# Fgd3 FYVE, RhoGEF and PH domain-containing protein 3, Mus musculus

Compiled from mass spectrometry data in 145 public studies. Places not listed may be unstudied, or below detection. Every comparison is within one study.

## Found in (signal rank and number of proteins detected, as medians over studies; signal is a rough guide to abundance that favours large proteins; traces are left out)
blood myeloid cells: rank 760 of 6000 (1 study)
mast cells: rank 1600 of 6600 (1 study)
podocytes: rank 1700 of 7400 (1 study)
lung neutrophils: rank 1300 of 4000 (2 studies, 1100 to 1500)
bone marrow neutrophils: rank 1400 of 4000 (3 studies, 870 to 1500)
AML cells: rank 1700 of 5600 (1 study)
B cells: rank 1800 of 6000 (3 studies, 1400 to 1900)
RAW264.7 cells: rank 1800 of 5300 (3 studies, 940 to 2300)
femur: rank 1900 of 6200 (1 study)
spleen B cells: rank 1900 of 5900 (2 studies, 1600 to 2200)
forearm bone: rank 2000 of 6400 (1 study)
Hoxb8-derived neutrophils: rank 1600 of 3900 (1 study)
immortalized bone marrow-derived macrophages: rank 1700 of 4400 (5 studies, 960 to 4200)
synovial fluid cells: rank 1500 of 3100 (1 study)
pelvis: rank 2000 of 6100 (1 study)
MutuDC cells: rank 2200 of 6400 (1 study)
immortalized macrophages: rank 1600 of 3400 (2 studies, 890 to 2400)
bone marrow monocytes: rank 1900 of 4100 (1 study)
osteoclasts: rank 1800 of 3400 (1 study)
small cell lung cancer cells: rank 2300 of 5700 (1 study)
spleen T cells: rank 1800 of 3300 (1 study)
bone marrow-derived macrophages: rank 2300 of 5600 (10 studies, middle half 1900 to 2600)
iKras PDAC cells: rank 2200 of 5100 (1 study)
LM3 cells: rank 2400 of 5800 (1 study)
preosteoclasts: rank 2400 of 5600 (1 study)
CD4+ T cells: rank 2800 of 7100 (7 studies, 2400 to 3700)
marginal zone B cells: rank 2400 of 4900 (1 study)
lung fibroblasts: rank 2900 of 7100 (1 study)
splenic marginal zone B cells: rank 2400 of 4900 (1 study)
blood basophils: rank 2100 of 3700 (1 study)
cultured microglia: rank 2900 of 7000 (1 study)
microglia: rank 2900 of 6700 (6 studies, 2300 to 4100)
calvaria: rank 2400 of 4600 (1 study)
IMG microglial cells: rank 3200 of 7700 (2 studies, 3100 to 3200)
peritoneal macrophages: rank 3000 of 6800 (1 study)
naive CD8+ T cells: rank 2500 of 4700 (2 studies, 2100 to 2900)
spleen: rank 2900 of 6300 (8 studies, middle half 2500 to 3300)
naive CD4+ T cells: rank 2500 of 4500 (1 study)
natural killer cells: rank 2600 of 4600 (1 study)
peritoneal mast cells: rank 2700 of 4700 (1 study)
peritoneal exudate cells: rank 2700 of 4700 (1 study)
spinal cord macrophages: rank 3600 of 8400 (1 study)
macrophages: rank 2900 of 5500 (2 studies, 2100 to 3700)
CD8+ T cells: rank 3200 of 6700 (7 studies, 1800 to 5100)
activated B cells: rank 3500 of 7800 (2 studies, 2500 to 4500)
BMA3.1A7 cells: rank 3000 of 5500 (1 study)
Hoxb8-derived macrophages: rank 2600 of 4300 (1 study)
reprogrammed hepatocytes: rank 2500 of 3800 (1 study)
cerebellum: rank 3400 of 6900 (1 study)
spinal cord neural stem cells: rank 3000 of 5400 (1 study)
bone marrow: rank 3200 of 6200 (3 studies, 1400 to 3400)
bone marrow inflammatory monocytes: rank 3400 of 6700 (1 study)
splenic red pulp macrophages: rank 3300 of 6400 (1 study)
J774A.1 cells: rank 3200 of 5900 (1 study)
C2C12 cells: rank 3600 of 7200 (1 study)
embryonic fibroblasts: rank 3700 of 7700 (7 studies, 2500 to 5700)
kidney medullary cells: rank 2800 of 4200 (1 study)
hepatoma cells: rank 4000 of 8600 (1 study)
muscle stem cells: rank 3600 of 6900 (1 study)
colon epithelial cells: rank 3400 of 6200 (2 studies, 2600 to 4300)
lineage-negative bone marrow cells: rank 2800 of 4000 (1 study)
Th17 cells: rank 3400 of 6000 (1 study)
mIMCD-3 cells: rank 3200 of 5100 (2 studies, 2800 to 3700)
blood progenitor cells: rank 4200 of 8300 (1 study)
activated splenocytes: rank 3300 of 5000 (1 study)
γδT17 cells: rank 3800 of 6100 (1 study)
Ba/F3 cells: rank 3700 of 5700 (1 study)
somites: rank 4400 of 7800 (1 study)
pancreatic cancer cells: rank 4200 of 7100 (1 study)
BV-2 cells: rank 4000 of 6200 (3 studies, 3100 to 5000)
cytotoxic T cells: rank 4200 of 6600 (3 studies, 3000 to 4700)
T cells: rank 4300 of 6800 (2 studies, 4100 to 4500)
Th2 cells: rank 4400 of 7200 (2 studies, 4400 to 4500)
thymus: rank 5000 of 7900 (2 studies, 4700 to 5300)
fibroblasts: rank 5300 of 7900 (1 study)

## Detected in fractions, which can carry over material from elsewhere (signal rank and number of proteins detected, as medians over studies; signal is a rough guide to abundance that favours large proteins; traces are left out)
bone marrow, cytoplasm: rank 2000 of 7300 (1 study)

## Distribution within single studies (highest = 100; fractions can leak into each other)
cultured microglia 100, microglia 99, BV-2 cells 23

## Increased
MYCi361 vs untreated, both activated, in primary B cells from mouse lymph nodes: 2.8x (n=3)
TLR9 ligand added vs none, in wild-type B cells stimulated with anti-IgM and anti-CD40, in splenic CD23+ B cells from mice, purified and stimulated in vitro: 1.8x (n=4)
TLR9 ligand added vs none, in Rock1 knockout B cells stimulated with anti-IgM and anti-CD40, in splenic CD23+ B cells from mice, purified and stimulated in vitro: 1.9x (n=4)
quizartinib (24 h) vs untreated, in mouse Ba/F3 cells expressing FLT3-ITD with the insertion in the juxtamembrane domain: 1.9x (n=4)
midostaurin (100 nM, 24 h) vs untreated, in subcellular fractions of mouse Ba/F3 cells expressing FLT3-ITD in the juxtamembrane domain: 3x (n=3)
LPS plus dexamethasone vs LPS alone (24 h), in bone marrow-derived macrophages differentiated in vitro with M-CSF from C57BL/6J mice: 2x (n=4)
wild-type C. rodentium-attached cells (6 dpi) vs uninfected, in EpCAM+ colonic epithelial cells sorted from distal colon of C57BL/6 mice: 1.4x (n=3)
CRM12 C. rodentium-attached cells (6 dpi) vs uninfected, in EpCAM+ colonic epithelial cells sorted from distal colon of C57BL/6 mice: 1.3x (n=3)
Usp30 knockout vs wild type, both restimulated with anti-CD3 for 4.5 h, in in vitro activated cytotoxic T lymphocytes from mouse, maintained in IL-2: 1.5x (n=4)
Usp30 knockout vs wild type, both restimulated with anti-CD3 for 4.5 h plus cycloheximide, in in vitro activated cytotoxic T lymphocytes from mouse, maintained in IL-2: 1.5x (n=4)
Ctu1 knockout vs control, both with 50 nM rapamycin, in mouse EPP2 pancreatic cancer cells with doxycycline-induced Cas9: 1.8x (n=5)
medium from Atg7 knockout adipocytes vs medium from wild type adipocytes, both on high-fat diet, in medium conditioned for 24 h by gonadal white adipose tissue adipocytes from high-fat-diet-fed mice: 2.4x (n=4)
ischemia-reperfusion injury vs sham, both on control diet, in kidney of male mice: 1.7x (n=3)
ethanol vs untreated, in wild-type cells, in mouse kidney medullary (KM) cells: 2.8x (n=3)
ethanol vs untreated, in Bbs4 knockout cells, in mouse kidney medullary (KM) cells: 4.1x (n=3)
Slc33a1 knockout with empty vector vs Slc33a1 cDNA add-back, in Slc33a1 knockout KPK mouse lung cancer cells: 1.8x (n=3)
CDAHFD vs regular chow, in liver of mice: quantified only in CDAHFD (n=6)
hepatocyte-specific Atg7 knockout vs control, in cytoplasmic fraction of livers from 3-month-old C57BL/6 mice: 16x
osmotic stress (sucrose 450 mosm/L, 24 h) vs control medium, both Bpgm knockdown, in mouse embryonic fibroblast (MEF) cells: 3.1x (n=5)
Pkp2 conditional knockout vs control, in right ventricle of mice: 1.4x (n=5)
4 weeks vs 1 week of age, in spleen of C57BL/6J mice: 1.9x (n=10)

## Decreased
LPS + IL-4 stimulation vs naive, in primary B cells from mouse lymph nodes, activated in culture: 4.4x (n=3)
activated vs naive, in primary B cells from mouse lymph nodes: 13x (n=3)
LPS and IL-4 (24 h) vs naive, in CD19+ B cells sorted from lymph nodes of adult C57BL/6 mice: 3.5x (n=3)
anti-CD40 (40 h) vs naive, in B cells purified from lymph nodes of adult C57BL/6 mice: 1.6x (n=3)
anti-CD40 + IL-4 (40 h) vs naive, in B cells purified from lymph nodes of adult C57BL/6 mice: 6.1x (n=3)
anti-IgM (40 h) vs naive, in B cells purified from lymph nodes of adult C57BL/6 mice: 6x (n=3)
anti-IgM + anti-CD40 (40 h) vs naive, in B cells purified from lymph nodes of adult C57BL/6 mice: 8.8x (n=3); this study has 2 more such comparisons
GATA-2 -77 enhancer mutant vs wild type, in FACS-sorted blood progenitor cells from mice: 2.1x (n=3)
leukemia with homozygous mutant IL7R vs control pro/pre-B cells, in sorted CD45-intermediate B220-intermediate IgM-negative pro- and pre-B cell precursors from bone marrow of mice: 1.8x (n=3)
CD3/CD28 activation for 24 h vs non-stimulated, empty vector, in primary CD4+ T cells from mice transduced with an empty vector: 2.8x (n=4)
CD3/CD28 activation for 48 h vs non-stimulated, empty vector, in primary CD4+ T cells from mice transduced with an empty vector: 2.8x (n=4)
CD3/CD28 stimulation for 48 h vs not stimulated, Foxk1 knockout, in CD8+ T cells from wild-type mice: 4x (n=4)
anti-CD3 restimulation (4.5 h) vs IL-2 maintained unstimulated, both untreated, in mouse cytotoxic T lymphocytes (CD8+ effector T cells) expanded in culture: 1.6x (n=4)
day 3 vs day 0 of reprogramming, wild-type, in mouse embryonic fibroblasts and early iPSC colonies during reprogramming with Yamanaka factors: 2.1x (n=3)
Clpp knockout vs control, both with non-targeting siRNA, in immortalized mouse embryonic fibroblasts: quantified only in control (n=3)
Clpp knockout plus Lonp1 knockdown vs control, in immortalized mouse embryonic fibroblasts: quantified only in control (n=3)
6-AN/Cys@ZIF-8 (24 h) vs untreated, in mouse Hepa1-6 hepatoma cells: 1.6x (n=4)
interleukin-4 (24 h) vs untreated, in wild type cells, in immortalized adult-derived mouse microglial (IMG) cells: 1.9x (n=3)
interleukin-4 (24 h) vs untreated, in Kdm5b knockout cells, in immortalized adult-derived mouse microglial (IMG) cells: 1.8x (n=3)
LPS (6 h) vs untreated, in immortalized mouse macrophages (wild type): 2.6x (n=3)
LPS (24 h) vs untreated, in immortalized mouse macrophages (wild type): 2.8x (n=3)
LPS (6 h) vs untreated, in MARCKS knockout cells, in immortalized mouse macrophages with CRISPR MARCKS knockout: 3.6x (n=3)
LPS (24 h) vs untreated, in MARCKS knockout cells, in immortalized mouse macrophages with CRISPR MARCKS knockout: 2.8x (n=3)
Foxn1 overexpression vs GFP control, both in normoxia, in cultured mouse keratinocytes co-cultured with dermal fibroblasts: 3.2x
Slc6a6 (TauT) knockout vs wild type, in Lin-negative leukemia stem cells sorted from spleens of leukemic mice: 1.7x (n=5)
p62 T352A knock-in vs p62 wild type, both with hepatocyte Atg7 knockout, in cytoplasmic fraction of livers from 3-month-old C57BL/6 mice: 16x
bleomycin-induced fibrosis at day 28 vs healthy day 0, in lung tissue of mice: 7.6x (n=4)
LPS (100 ng/ml, 24 h) vs untrained, in macrophages differentiated in culture from mouse Hoxb8 progenitors with M-CSF: 1.8x (n=4)
poly(I:C) (10 µg/ml, 24 h) vs untrained, in macrophages differentiated in culture from mouse Hoxb8 progenitors with M-CSF: 2x (n=4)
IL-4 vs untreated, in cultured primary mouse mast cells: 1.5x (n=4)
IgE and IL-4 vs untreated, in cultured primary mouse mast cells: 1.5x (n=4)
IgE, IL-4 and IL-33 vs untreated, in cultured primary mouse mast cells: 1.5x (n=4)
CpG vs mock, in MutuDC dendritic cell line from mouse: 2.4x (n=3)
cold (5 °C) vs thermoneutral (30 °C), 3 weeks, in subcutaneous white adipose tissue of male C57BL/6J mice: 1.6x (n=5)

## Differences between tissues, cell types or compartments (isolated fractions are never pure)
CD11b-high vs CD11b-low precursors, both from control mice, in Mus musculus bone marrow monocytes: 1.9x higher (n=4)
pDC vs cDC1, in Mus musculus: 2.1x lower (n=4)
pDC vs cDC2, in Mus musculus: 1.6x lower (n=4)
somites vs anterior PSM at timepoint 1, in Mus musculus: 2.6x higher (n=4)
thymus vs spleen, in Mus musculus: 3.2x lower (n=3)

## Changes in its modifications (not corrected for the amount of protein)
S442 phosphorylation (O88842): HBSS starvation (1 h) vs fed DMEM, in ULK1-re-expressing cells, in ULK1/ULK2 double knockout mouse embryonic fibroblasts: 2.3x higher (n=5)
S442 phosphorylation (O88842): 32 °C vs 37 °C, both in 350 mOsm/l medium, in quiescent primary lung fibroblasts from mice, grown to confluence in culture: 1.6x lower (n=2)
S543 phosphorylation (O88842): JAK2 V617F vs wild-type JAK2, both untreated, in mouse Ba/F3 pro-B cells expressing JAK2: quantified only in V617F untreated (n=4)
S543 phosphorylation (O88842): HBSS starvation (1 h) vs fed DMEM, in ULK1-re-expressing cells, in ULK1/ULK2 double knockout mouse embryonic fibroblasts: 2.2x higher (n=5)
S543 phosphorylation (O88842): 32 °C vs 37 °C, both in 350 mOsm/l medium, in quiescent primary lung fibroblasts from mice, grown to confluence in culture: 1.8x lower (n=2)
T732 phosphorylation (O88842): quizartinib (24 h) vs untreated, in mouse Ba/F3 cells expressing FLT3-ITD with the insertion in the juxtamembrane domain: 1.7x higher (n=4)